Title: Glycine max LOC100795007, 4-alpha-glucanotransferase

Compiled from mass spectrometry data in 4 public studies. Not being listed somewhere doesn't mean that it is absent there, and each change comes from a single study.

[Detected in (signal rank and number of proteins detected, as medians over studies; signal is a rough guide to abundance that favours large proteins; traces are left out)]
• root  no. 2100 of 5500 (1 study)
• seed  no. 1900 of 3500 (1 study)
• leaf  no. 3700 of 7200 (1 study)
• alternative protein food  no. 3000 of 4300 (1 study)

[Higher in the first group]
• roots including hypocotyl of 4-day-old soybean seedlings, cultivar Enrei; flooding (2 days) vs non-flooded, in wild type: 1.6× (n=3)